**Dapp1 (Dual adapter for phosphotyrosine and 3-phosphotyrosine and 3-phosphoinositide), Mus musculus**

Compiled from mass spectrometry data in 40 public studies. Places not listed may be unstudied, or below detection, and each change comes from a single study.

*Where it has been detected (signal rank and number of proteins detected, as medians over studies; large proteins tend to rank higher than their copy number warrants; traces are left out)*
Hoxb8 progenitor cells | rank 1000 of 4800 (1 study)
mast cells | rank 1500 of 6600 (1 study)
preMegE bone marrow progenitors | rank 1700 of 4200 (1 study)
peritoneal macrophages | rank 2300 of 6800 (1 study)
hematopoietic progenitor cells | rank 2700 of 6600 (1 study)
activated CD4+ T cells | rank 2500 of 4800 (1 study)
peritoneal mast cells | rank 2500 of 4700 (1 study)
splenic red pulp macrophages | rank 3000 of 6400 (1 study)
Ba/F3 cells | rank 2800 of 5300 (2 studies, 2500 to 3100)
preCFU-E bone marrow progenitors | rank 2600 of 4400 (1 study)
fetal liver HSPCs | rank 2500 of 3800 (1 study)
blood progenitor cells | rank 3800 of 8300 (1 study)
Hoxb8-derived neutrophils | rank 2700 of 3900 (1 study)
MutuDC cells | rank 3700 of 6400 (1 study)
microglia | rank 4100 of 7200 (4 studies, 3100 to 5000)
γδT17 cells | rank 4100 of 6100 (1 study)
B cells | rank 4300 of 6800 (2 studies, 3600 to 4900)
CD4+ T cells | rank 4400 of 7100 (3 studies, 3900 to 4900)
blood myeloid cells | rank 4100 of 6000 (1 study)
spinal cord macrophages | rank 5000 of 8400 (1 study)
embryonic stem cells | rank 4800 of 7200 (1 study)
spleen | rank 5200 of 8500 (4 studies, 4800 to 5500)
CD8+ T cells | rank 5100 of 7500 (2 studies, 4900 to 5400)
Th2 cells | rank 5100 of 7200 (1 study)

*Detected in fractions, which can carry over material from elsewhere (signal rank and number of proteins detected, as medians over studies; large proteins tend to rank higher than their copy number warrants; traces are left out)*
bone marrow, cytoplasm | rank 2100 of 7300 (1 study)

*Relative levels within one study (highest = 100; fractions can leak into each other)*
microglia 100, cultured microglia 13, BV-2 cells 9

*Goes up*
LPS + IL-4 stimulation vs naive, in primary B cells from mouse lymph nodes, activated in culture: 1.6-fold (n=3)
LPS and IL-4 (24 h) vs naive, in CD19+ B cells sorted from lymph nodes of adult C57BL/6 mice: 1.5-fold (n=3)
DSS colitis day 10 vs healthy, in decellularized extracellular matrix of colon from mice: 2.2-fold (n=5)
CpG vs mock, in MutuDC dendritic cell line from mouse: 1.7-fold (n=3)
bafilomycin A1 vs mock, in MutuDC dendritic cell line from mouse: 1.6-fold (n=3)
Psmb7 knockout vs ROSA control knockout, untreated, in RAW264.7-Dox-Cas9 mouse macrophage cells with Cas9 induced by doxycycline: 1.9-fold (n=3)

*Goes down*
activated vs naive, in primary B cells from mouse lymph nodes: 2-fold (n=3)
anti-IgM (40 h) vs naive, in B cells purified from lymph nodes of adult C57BL/6 mice: 2.5-fold (n=3)
anti-IgM + anti-CD40 (40 h) vs naive, in B cells purified from lymph nodes of adult C57BL/6 mice: 2.7-fold (n=3)
anti-IgM + anti-CD40 + IL-4 (40 h) vs naive, in B cells purified from lymph nodes of adult C57BL/6 mice: 2.9-fold (n=3)
anti-IgM + IL-4 (40 h) vs naive, in B cells purified from lymph nodes of adult C57BL/6 mice: 2.7-fold (n=3)
Compound 27 Elovl1 inhibitor (5 days) vs vehicle, in cytoplasmic fraction of bone marrow cells from INR leukemic mice co-cultured with bone marrow endothelial cells: 1.8-fold (n=3)
CD3/CD28 stimulation for 48 h vs not stimulated, Foxk1 knockout, in CD8+ T cells from wild-type mice: 1.8-fold (n=4)
wild-type C. rodentium-attached cells (6 dpi) vs uninfected, in EpCAM+ colonic epithelial cells sorted from distal colon of C57BL/6 mice: 1.3-fold (n=3)
CRM12 C. rodentium-attached cells (6 dpi) vs uninfected, in EpCAM+ colonic epithelial cells sorted from distal colon of C57BL/6 mice: 1.4-fold (n=3)
day 4 neutrophils vs day 0 progenitors, control cells, in neutrophils differentiated from mouse Hoxb8 cells for 4 days vs mouse Hoxb8 cell-derived progenitors, before differentiation: 4.1-fold (n=3)
Slc6a6 (TauT) knockout vs wild type, in Lin-negative leukemia stem cells sorted from spleens of leukemic mice: 1.9-fold (n=5)
APP NL-G-F knock-in vs wild type, 12 months old, in CD11b-positive microglia isolated from cerebrum of mice: 4.1-fold (n=3)
pathogenic Th2 (TSLP + anti-GITR) vs classical Th2 polarisation, in HDAC1 knockout cells, in in vitro polarised CD4+ T cells from spleen and lymph nodes of mice: 1.4-fold (n=4)

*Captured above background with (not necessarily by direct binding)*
astrocyte TurboID pull-down vs tdTomato control pull-down, both PBS-injected, in streptavidin pull-downs of biotinylated proteins from cortex of adult mice with astrocyte-specific AAV expression: quantified only in TurboID PBS (n=3)
astrocyte TurboID pull-down vs tdTomato control pull-down, both LPS-injected, in streptavidin pull-downs of biotinylated proteins from cortex of adult mice with astrocyte-specific AAV expression: quantified only in TurboID LPS (n=3)
HA-IKZF1 wild-type pull-down vs control cells pull-down, in anti-HA pull-downs from mouse B3 pre-B cells: quantified only in IKZF1 wild type (n=3)

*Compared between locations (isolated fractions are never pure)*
sorted mast cells vs total peritoneal exudate cells, in Mus musculus: 5-fold higher (n=6)
preCFU-E vs preMegE, both wild type, in Mus musculus: 2.5-fold lower (n=3)

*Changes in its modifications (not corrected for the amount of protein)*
S276 phosphorylation (Q9QXT1): 32 °C vs 37 °C, both in 350 mOsm/l medium, in quiescent primary lung fibroblasts from mice, grown to confluence in culture: 2.4-fold lower (n=2)